Glycerophospholipid species in LPS-activated splenic B cells from control mice

Splenic B cells from mice were stimulated in culture with bacterial lipopolysaccharide (LPS) for three days, which drives them to proliferate and begin differentiating toward antibody-secreting cells. These control cells carry CD23-driven Cre recombinase but not the dominant-negative mitochondrial helicase Twinkle, which in the matching mutant depletes mitochondrial DNA and impairs oxidative phosphorylation. Phosphatidic acid (PA), phosphatidylcholine (PC), phosphatidylethanolamine (PE), phosphatidylglycerol (PG), phosphatidylinositol (PI) and phosphatidylserine (PS) were measured by direct-infusion shotgun lipidomics against internal standards.

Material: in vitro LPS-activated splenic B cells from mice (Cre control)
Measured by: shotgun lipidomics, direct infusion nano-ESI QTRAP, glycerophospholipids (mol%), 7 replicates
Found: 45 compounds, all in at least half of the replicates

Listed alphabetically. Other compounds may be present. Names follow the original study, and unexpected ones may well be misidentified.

name	detected_in
PA 32:0	7/7
PA 32:1	4/7
PA 34:0	7/7
PA 34:1	7/7
PA 36:0	4/7
PA 36:1	7/7
PA 36:2	5/7
PC 32:0	7/7
PC 32:1	5/7
PC 34:1	7/7
PC 34:2	6/7
PC 36:1	7/7
PC 36:2	7/7
PE 32:1	7/7
PE 34:1	7/7
PE 34:2	7/7
PE 36:1	7/7
PE 36:2	7/7
PE 36:4	7/7
PE 38:4	7/7
PE 38:5	7/7
PE 38:6	5/7
PE 40:5	5/7
PE 40:6	7/7
PE 40:7	7/7
PG 32:1	7/7
PG 34:1	7/7
PG 34:2	7/7
PG 36:1	7/7
PG 36:2	7/7
PI 34:1	7/7
PI 34:2	4/7
PI 36:1	7/7
PI 36:2	7/7
PI 38:2	7/7
PI 38:3	7/7
PI 38:4	7/7
PI 38:5	7/7
PI 40:5	4/7
PI 40:6	4/7
PS 38:3	7/7
PS 38:4	7/7
PS 38:5	7/7
PS 40:5	7/7
PS 40:6	7/7

The species cover all six glycerophospholipid classes. PE and PI include polyunsaturated forms such as 38:4 and 40:6, typical of arachidonic and docosahexaenoic acid chains, whereas the PA species detected are saturated, monounsaturated or diunsaturated (32:0 to 36:2), which matters because saturated PA is linked to mTOR signalling. The list is not ordered by amount.